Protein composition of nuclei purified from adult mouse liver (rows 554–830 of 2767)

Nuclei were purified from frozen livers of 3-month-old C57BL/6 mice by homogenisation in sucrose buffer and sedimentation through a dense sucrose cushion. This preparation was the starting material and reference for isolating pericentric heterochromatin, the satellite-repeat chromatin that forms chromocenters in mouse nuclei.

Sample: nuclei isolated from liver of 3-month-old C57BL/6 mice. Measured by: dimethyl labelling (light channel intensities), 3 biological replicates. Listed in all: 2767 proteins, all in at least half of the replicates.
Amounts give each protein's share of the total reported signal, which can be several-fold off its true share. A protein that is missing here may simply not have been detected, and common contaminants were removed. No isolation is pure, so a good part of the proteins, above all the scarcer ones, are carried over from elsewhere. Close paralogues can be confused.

Gene name,Protein id,Protein,Amount (%)
Rprd2,Q6NXI6,Regulation of nuclear pre-mRNA domain-containing protein 2,0.024
Nup50,Q9JIH2,Nuclear pore complex protein Nup50,0.024
Kdm1a,Q6ZQ88,Lysine-specific histone demethylase 1A,0.024
Mphosph10,Q810V0,U3 small nucleolar ribonucleoprotein protein MPP10,0.024
Smchd1,Q6P5D8,Structural maintenance of chromosomes flexible hinge domain-containing protein 1,0.024
Ybx1,P62960,Y-box-binding protein 1,0.023
Dis3,Q9CSH3,Exosome complex exonuclease RRP44,0.023
Psmc5,P62196,26S proteasome regulatory subunit 8,0.023
Kpna4,O35343,Importin subunit alpha-3,0.023
Acads,Q07417,"Short-chain specific acyl-CoA dehydrogenase, mitochondrial",0.023
Tuba1a/Tuba3a,P68369,Tubulin alpha-1A chain,0.023
Ndrg2,Q9QYG0,Protein NDRG2,0.023
Glul,P15105,Glutamine synthetase,0.023
Psip1,Q99JF8,PC4 and SFRS1-interacting protein,0.023
Wdr5,P61965,WD repeat-containing protein 5,0.023
Cpsf7,Q8BTV2,Cleavage and polyadenylation specificity factor subunit 7,0.023
Pdcd6,P12815,Programmed cell death protein 6,0.023
Aldh3a2,P47740,Aldehyde dehydrogenase family 3 member A2,0.023
Eif2s3x,Q9Z0N1,"Eukaryotic translation initiation factor 2 subunit 3, X-linked",0.023
Ctbp1,O88712,C-terminal-binding protein 1,0.023
Polr2g,P62488,DNA-directed RNA polymerase II subunit RPB7,0.023
Zranb2,Q9R020,Zinc finger Ran-binding domain-containing protein 2,0.022
Nvl,Q9DBY8,Nuclear valosin-containing protein-like,0.022
Top2b,Q64511,DNA topoisomerase 2-beta,0.022
Psmd2,Q8VDM4,26S proteasome non-ATPase regulatory subunit 2,0.022
Rpl36,P47964,Large ribosomal subunit protein eL36,0.022
Rps27l,Q6ZWY3,Small ribosomal subunit protein eS27-like,0.022
Sin3a,Q60520,Paired amphipathic helix protein Sin3a,0.022
Pm20d1,Q8C165,N-fatty-acyl-amino acid synthase/hydrolase PM20D1,0.021
Lsm3,P62311,U6 snRNA-associated Sm-like protein LSm3,0.021
Ints1,Q6P4S8,Integrator complex subunit 1,0.021
Rad23b,P54728,UV excision repair protein RAD23 homolog B,0.021
Pgk1,P09411,Phosphoglycerate kinase 1,0.021
Polr2j,O08740,DNA-directed RNA polymerase II subunit RPB11,0.021
Cyp2a12,P56593,Cytochrome P450 2A12,0.021
Ncbp2,Q9CQ49,Nuclear cap-binding protein subunit 2,0.021
Ddx39a,Q8VDW0,ATP-dependent RNA helicase DDX39A,0.021
Rpl38,Q9JJI8,Large ribosomal subunit protein eL38,0.021
Luc7l,Q9CYI4,Putative RNA-binding protein Luc7-like 1,0.021
Rpl36a,P83882,Large ribosomal subunit protein eL42,0.021
Nup107,Q8BH74,Nuclear pore complex protein Nup107,0.021
Rbbp6,P97868,E3 ubiquitin-protein ligase RBBP6,0.021
Ganab,Q8BHN3,Neutral alpha-glucosidase AB,0.021
Psmd11,Q8BG32,26S proteasome non-ATPase regulatory subunit 11,0.02
Anxa5,P48036,Annexin A5,0.02
Cyp2d26,Q8CIM7,Cytochrome P450 2D26,0.02
Fah,P35505,Fumarylacetoacetase,0.02
Strbp,Q91WM1,Spermatid perinuclear RNA-binding protein,0.02
Uqcrc1,Q9CZ13,"Cytochrome b-c1 complex subunit 1, mitochondrial",0.02
Sptan1,P16546,"Spectrin alpha chain, non-erythrocytic 1",0.02
Serpina1d,Q00897,Alpha-1-antitrypsin 1-4,0.02
Sumo1,P63166,Small ubiquitin-related modifier 1,0.02
Atp5pd,Q9DCX2,"ATP synthase peripheral stalk subunit d, mitochondrial",0.02
Brd4,Q9ESU6,Bromodomain-containing protein 4,0.02
Cwc15,Q9JHS9,Spliceosome-associated protein CWC15 homolog,0.02
Pde6c,Q91ZQ1,"Cone cGMP-specific 3',5'-cyclic phosphodiesterase subunit alpha'",0.02
Gcdh,Q60759,"Glutaryl-CoA dehydrogenase, mitochondrial",0.02
Nup85,Q8R480,Nuclear pore complex protein Nup85,0.02
Smarce1,O54941,SWI/SNF-related matrix-associated actin-dependent regulator of chromatin subfamily E member 1,0.02
Polr2d,Q9D7M8,DNA-directed RNA polymerase II subunit RPB4,0.02
Psmc3,O88685,26S proteasome regulatory subunit 6A,0.02
Tbl1xr1,Q8BHJ5,F-box-like/WD repeat-containing protein TBL1XR1,0.02
Riox1,Q9JJF3,Ribosomal oxygenase 1,0.019
Dbi,P31786,Acyl-CoA-binding protein,0.019
Cox5a,P12787,"Cytochrome c oxidase subunit 5A, mitochondrial",0.019
H2ac20/Hist2h2aa1,Q64523,Histone H2A type 2-C,0.019
Psmc2,P46471,26S proteasome regulatory subunit 7,0.019
Psma4,Q9R1P0,Proteasome subunit alpha type-4,0.019
Zc3h4,Q6ZPZ3,Zinc finger CCCH domain-containing protein 4,0.019
Cyp1a2,P00186,Cytochrome P450 1A2,0.019
Bop1,P97452,Ribosome biogenesis protein BOP1,0.019
Ewsr1,Q61545,RNA-binding protein EWS,0.019
Set,Q9EQU5,Protein SET,0.019
Apoa1,Q00623,Apolipoprotein A-I,0.019
Cox5b,P19536,"Cytochrome c oxidase subunit 5B, mitochondrial",0.019
Rps24,P62849,Small ribosomal subunit protein eS24,0.019
Ints4,Q8CIM8,Integrator complex subunit 4,0.019
Rbm42,Q91V81,RNA-binding protein 42,0.019
Ahctf1,Q8CJF7,Protein ELYS,0.019
Ugt2a3,Q8BWQ1,UDP-glucuronosyltransferase 2A3,0.019
Rbfox2,Q8BP71,RNA binding protein fox-1 homolog 2,0.019
Anp32b,Q9EST5,Acidic leucine-rich nuclear phosphoprotein 32 family member B,0.018
Csnk2b,P67871,Casein kinase II subunit beta,0.018
Rps26,P62855,Small ribosomal subunit protein eS26,0.018
Tnpo1,Q8BFY9,Transportin-1,0.018
Kpna2,P52293,Importin subunit alpha-1,0.018
Oat,P29758,"Ornithine aminotransferase, mitochondrial",0.018
Eif2s1,Q6ZWX6,Eukaryotic translation initiation factor 2 subunit 1,0.018
Eif6,O55135,Eukaryotic translation initiation factor 6,0.018
Nosip,Q9D6T0,Nitric oxide synthase-interacting protein,0.018
Psma3,O70435,Proteasome subunit alpha type-3,0.018
Hsp90aa1,P07901,Heat shock protein HSP 90-alpha,0.018
Txnl4a,P83877,Thioredoxin-like protein 4A,0.018
Hnf4a,P49698,Hepatocyte nuclear factor 4-alpha,0.018
Nat8f2,Q8CHQ9,N-acetyltransferase family 8 member 2,0.018
Nfix,E9PUH7,Nuclear factor 1,0.018
Dazap1,Q9JII5,DAZ-associated protein 1,0.018
Acsl5,Q8JZR0,Long-chain-fatty-acid--CoA ligase 5,0.018
Ints11,Q9CWS4,Integrator complex subunit 11,0.018
Gnl3,Q8CI11,Guanine nucleotide-binding protein-like 3,0.018
Mbnl2,Q8C181,Muscleblind-like protein 2,0.018
Ppp1r8,Q8R3G1,Nuclear inhibitor of protein phosphatase 1,0.018
Ivd,Q9JHI5,"Isovaleryl-CoA dehydrogenase, mitochondrial",0.018
Gstz1,Q9WVL0,Maleylacetoacetate isomerase,0.018
Zc3hc1,Q80YV2,Zinc finger C3HC-type protein 1,0.018
Uqcrc2,Q9DB77,"Cytochrome b-c1 complex subunit 2, mitochondrial",0.018
Nop10,Q9CQS2,H/ACA ribonucleoprotein complex subunit 3,0.018
Cyp2d10,P24456,Cytochrome P450 2D10,0.017
Tkt,P40142,Transketolase,0.017
Hdac1,O09106,Histone deacetylase 1,0.017
Qki,Q9QYS9,KH domain-containing RNA-binding protein QKI,0.017
Hspa1a/Hspa1b,Q61696,Heat shock 70 kDa protein 1A,0.017
Mdh1,P14152,"Malate dehydrogenase, cytoplasmic",0.017
Aldh7a1,Q9DBF1,Alpha-aminoadipic semialdehyde dehydrogenase,0.017
Ythdc1,E9Q5K9,YTH domain-containing protein 1,0.017
Stag1,Q9D3E6,Cohesin subunit SA-1,0.017
Hacl1,Q9QXE0,2-hydroxyacyl-CoA lyase 1,0.017
Pzp,Q61838,Pregnancy zone protein,0.017
Ogt,Q8CGY8,UDP-N-acetylglucosamine--peptide N-acetylglucosaminyltransferase 110 kDa subunit,0.017
Eci1,P42125,"Enoyl-CoA delta isomerase 1, mitochondrial",0.017
Prdx6,O08709,Peroxiredoxin-6,0.017
Rprd1a,Q8VDS4,Regulation of nuclear pre-mRNA domain-containing protein 1A,0.017
Mycbp,Q9EQS3,c-Myc-binding protein,0.017
Nme2,Q01768,Nucleoside diphosphate kinase B,0.016
Fau,P62862,Ubiquitin-like FUBI-ribosomal protein eS30 fusion protein,0.016
Me1,P06801,NADP-dependent malic enzyme,0.016
Calm3/Calm2/Calm1,P0DP28,Calmodulin-3,0.016
Cwc22,Q8C5N3,Pre-mRNA-splicing factor CWC22 homolog,0.016
Vcl,Q64727,Vinculin,0.016
Rsrc2,A2RTL5,Arginine/serine-rich coiled-coil protein 2,0.016
Ints9,Q8K114,Integrator complex subunit 9,0.016
Pura,P42669,Transcriptional activator protein Pur-alpha,0.016
Psma1,Q9R1P4,Proteasome subunit alpha type-1,0.016
Ppig,A2AR02,Peptidyl-prolyl cis-trans isomerase G,0.016
Cebpa,P53566,CCAAT/enhancer-binding protein alpha,0.016
Psmb1,O09061,Proteasome subunit beta type-1,0.016
Sub1,P11031,Activated RNA polymerase II transcriptional coactivator p15,0.016
Wdr18,Q4VBE8,WD repeat-containing protein 18,0.016
Rbm12b1,Q80YR9,RNA-binding protein 12B-A,0.016
Nmnat1,Q9EPA7,Nicotinamide/nicotinic acid mononucleotide adenylyltransferase 1,0.016
Vdac1,Q60932,Non-selective voltage-gated ion channel VDAC1,0.016
Pdia5,Q921X9,Protein disulfide-isomerase A5,0.016
Serbp1,Q9CY58,SERPINE1 mRNA-binding protein 1,0.016
Acadm,P45952,"Medium-chain specific acyl-CoA dehydrogenase, mitochondrial",0.016
Fbll1,Q80WS3,RNA 2'-O-methyltransferase FBLL1,0.015
Isy1,Q69ZQ2,Pre-mRNA-splicing factor ISY1 homolog,0.015
Bdh1,Q80XN0,"D-beta-hydroxybutyrate dehydrogenase, mitochondrial",0.015
Aatf,Q9JKX4,Protein AATF,0.015
Rps21,Q9CQR2,Small ribosomal subunit protein eS21,0.015
Atp5po,Q9DB20,"ATP synthase peripheral stalk subunit OSCP, mitochondrial",0.015
Trrap,Q80YV3,Transformation/transcription domain-associated protein,0.015
Polr2l,P62876,"DNA-directed RNA polymerases I, II, and III subunit RPABC5",0.015
Eef1g,Q9D8N0,Elongation factor 1-gamma,0.015
Plg,P20918,Plasminogen,0.015
Fmo1,P50285,Flavin-containing monooxygenase 1,0.015
Rpl30,P62889,Large ribosomal subunit protein eL30,0.015
Ywhab,Q9CQV8,14-3-3 protein beta/alpha,0.015
Nat10,Q8K224,RNA cytidine acetyltransferase,0.015
Prpf38b,Q80SY5,Pre-mRNA-splicing factor 38B,0.015
Celf2,Q9Z0H4,CUGBP Elav-like family member 2,0.015
Atrx,Q61687,Transcriptional regulator ATRX,0.015
Mug1,P28665,Murinoglobulin-1,0.015
Pphln1,Q8K2H1,Periphilin-1,0.015
Pum3,Q8BKS9,Pumilio homolog 3,0.015
Nip7,Q9CXK8,60S ribosome subunit biogenesis protein NIP7 homolog,0.015
Hsd17b2,P51658,Estradiol 17-beta-dehydrogenase 2,0.015
Ints7,Q7TQK1,Integrator complex subunit 7,0.015
Dhx8,A2A4P0,ATP-dependent RNA helicase DHX8,0.015
Ppie,Q9QZH3,Peptidyl-prolyl cis-trans isomerase E,0.015
Prpf38a,Q4FK66,Pre-mRNA-splicing factor 38A,0.015
Mbnl1,A0A0A6YWB0,Muscleblind like splicing regulator 1,0.015
Metap1,Q8BP48,Methionine aminopeptidase 1,0.014
Psma7/Psma8,Q9Z2U0,Proteasome subunit alpha type-7,0.014
Iws1,Q8C1D8,Protein IWS1 homolog,0.014
Lgals9,O08573,Galectin-9,0.014
Hspa4,Q61316,Heat shock 70 kDa protein 4,0.014
Pcbd1,P61458,Pterin-4-alpha-carbinolamine dehydratase,0.014
Tmed10,Q9D1D4,Transmembrane emp24 domain-containing protein 10,0.014
Tgm2,P21981,Protein-glutamine gamma-glutamyltransferase 2,0.014
Myh9,Q8VDD5,Myosin-9,0.014
Acsf2,Q8VCW8,"Medium-chain acyl-CoA ligase ACSF2, mitochondrial",0.014
Psma2,P49722,Proteasome subunit alpha type-2,0.014
Mta1,F8WHY8,Metastasis associated 1,0.014
Dhrs1,Q99L04,Dehydrogenase/reductase SDR family member 1,0.014
Sec13,Q9D1M0,Protein SEC13 homolog,0.014
Cct6a,P80317,T-complex protein 1 subunit zeta,0.014
Exosc10,P56960,Exosome complex component 10,0.014
Atp5f1c,Q91VR2,"ATP synthase F(1) complex subunit gamma, mitochondrial",0.014
Rida,P52760,2-iminobutanoate/2-iminopropanoate deaminase,0.014
Apoe,P08226,Apolipoprotein E,0.014
Tecr,Q9CY27,Very-long-chain enoyl-CoA reductase,0.014
Slc25a5,P51881,ADP/ATP translocase 2,0.014
Uroc1,Q8VC12,Urocanate hydratase,0.014
Prdx4,O08807,Peroxiredoxin-4,0.013
Ddx19b,Q8R3C7,RNA helicase,0.013
Glyat,Q91XE0,Glycine N-acyltransferase,0.013
Msi2,Q920Q6,RNA-binding protein Musashi homolog 2,0.013
Acadvl,P50544,"Very long-chain specific acyl-CoA dehydrogenase, mitochondrial",0.013
Ralyl,Q8BTF8,RNA-binding Raly-like protein,0.013
Mrto4,Q9D0I8,mRNA turnover protein 4 homolog,0.013
Ap2b1,Q9DBG3,AP-2 complex subunit beta,0.013
Ap2a2,P17427,AP-2 complex subunit alpha-2,0.013
Sumo2,P61957,Small ubiquitin-related modifier 2,0.013
Ddost,O54734,Dolichyl-diphosphooligosaccharide--protein glycosyltransferase 48 kDa subunit,0.013
Ipo7,Q9EPL8,Importin-7,0.013
C1qbp,O35658,"Complement component 1 Q subcomponent-binding protein, mitochondrial",0.013
Tkfc,Q8VC30,Triokinase/FMN cyclase,0.013
Ints14,Q8R3P6,Integrator complex subunit 14,0.013
Copa,Q8CIE6,Coatomer subunit alpha,0.013
Eif3a,P23116,Eukaryotic translation initiation factor 3 subunit A,0.013
Idh2,P54071,"Isocitrate dehydrogenase [NADP], mitochondrial",0.013
Psma6,Q9QUM9,Proteasome subunit alpha type-6,0.013
Polr2h,Q923G2,"DNA-directed RNA polymerases I, II, and III subunit RPABC3",0.013
Actl6b,Q99MR0,Actin-like protein 6B,0.013
Rsf1,E9PWW9,Remodeling and spacing factor 1,0.013
Supt16h,Q920B9,FACT complex subunit SPT16,0.013
Ints3,Q7TPD0,Integrator complex subunit 3,0.013
Parp3,Q3ULW8,Protein mono-ADP-ribosyltransferase PARP3,0.013
Eif3b,Q8JZQ9,Eukaryotic translation initiation factor 3 subunit B,0.013
Psmc6,P62334,26S proteasome regulatory subunit 10B,0.013
RTRAF,Q9CQE8,"RNA transcription, translation and transport factor protein",0.013
Caprin1,Q60865,Caprin-1,0.013
Psmd13,Q9WVJ2,26S proteasome non-ATPase regulatory subunit 13,0.012
Ddx42,Q810A7,ATP-dependent RNA helicase DDX42,0.012
Ehd3,Q9QXY6,EH domain-containing protein 3,0.012
C3,P01027,Complement C3,0.012
Xrn2,Q9DBR1,5'-3' exoribonuclease 2,0.012
Col6a3,E9PWQ3,Collagen alpha-3(VI) chain,0.012
Cth,Q8VCN5,Cystathionine gamma-lyase,0.012
Gpx1,P11352,Glutathione peroxidase 1,0.012
H1-0,P10922,Histone H1.0,0.012
Pfn1,P62962,Profilin-1,0.012
Cars1,Q9ER72,"Cysteine--tRNA ligase, cytoplasmic",0.012
Psmc1,P62192,26S proteasome regulatory subunit 4,0.012
Baz1b,Q9Z277,Tyrosine-protein kinase BAZ1B,0.012
Tubb5,P99024,Tubulin beta-5 chain,0.012
Aldh9a1,Q9JLJ2,4-trimethylaminobutyraldehyde dehydrogenase,0.012
Ak2,Q9WTP6,"Adenylate kinase 2, mitochondrial",0.012
Rpn2,Q9DBG6,Dolichyl-diphosphooligosaccharide--protein glycosyltransferase subunit 2,0.012
Nup58,Q8R332,Nucleoporin p58/p45,0.012
Ugt1a6,Q64435,UDP-glucuronosyltransferase 1A6,0.012
Nhp2,Q9CRB2,H/ACA ribonucleoprotein complex subunit 2,0.012
Actn4,P57780,Alpha-actinin-4,0.012
Nsun2,Q1HFZ0,RNA cytosine C(5)-methyltransferase NSUN2,0.012
Rrp12,Q6P5B0,RRP12-like protein,0.012
Ints6,Q6PCM2,Integrator complex subunit 6,0.012
Lsm5,P62322,U6 snRNA-associated Sm-like protein LSm5,0.012
Cbx5,Q61686,Chromobox protein homolog 5,0.012
Rcor1,Q8CFE3,REST corepressor 1,0.011
Suclg2,Q9Z2I8,"Succinate--CoA ligase [GDP-forming] subunit beta, mitochondrial",0.011
Sap30bp,Q02614,SAP30-binding protein,0.011
Rbm6,S4R1W5,RNA binding motif protein 6,0.011
Eif3f,Q9DCH4,Eukaryotic translation initiation factor 3 subunit F,0.011
Ugt3a2,Q8JZZ0,UDP-glucuronosyltransferase 3A2,0.011
Psmd14,O35593,26S proteasome non-ATPase regulatory subunit 14,0.011
Mad2l1,Q9Z1B5,Mitotic spindle assembly checkpoint protein MAD2A,0.011
Lonp1,Q8CGK3,"Lon protease homolog, mitochondrial",0.011
Ppil2,Q9D787,RING-type E3 ubiquitin-protein ligase PPIL2,0.011
Csnk2a2,O54833,Casein kinase II subunit alpha',0.011
Dld,O08749,"Dihydrolipoyl dehydrogenase, mitochondrial",0.011
Lap3,Q9CPY7,Cytosol aminopeptidase,0.011
Fyttd1,Q91Z49,UAP56-interacting factor,0.011
Psmd7,P26516,26S proteasome non-ATPase regulatory subunit 7,0.011
FAM120A,Q6A0A9,Constitutive coactivator of PPAR-gamma-like protein 1,0.011
Rab1a,P62821,Ras-related protein Rab-1A,0.011
Ube2i,P63280,SUMO-conjugating enzyme UBC9,0.011
Selenbp1/Selenbp2,P17563,Methanethiol oxidase,0.011
Gys2,Q8VCB3,"Glycogen [starch] synthase, liver",0.011
Got1,P05201,"Aspartate aminotransferase, cytoplasmic",0.011
Rsl1d1,Q8BVY0,Ribosomal L1 domain-containing protein 1,0.011
Aldh8a1,Q8BH00,2-aminomuconic semialdehyde dehydrogenase,0.011
Suclg1,Q9WUM5,"Succinate--CoA ligase [ADP/GDP-forming] subunit alpha, mitochondrial",0.011
Psmc4,P54775,26S proteasome regulatory subunit 6B,0.011
Fh,P97807,"Fumarate hydratase, mitochondrial",0.011
Tfam,P40630,"Transcription factor A, mitochondrial",0.011
Aifm1,Q9Z0X1,"Apoptosis-inducing factor 1, mitochondrial",0.011
Cyp2a5,P20852,Cytochrome P450 2A5,0.011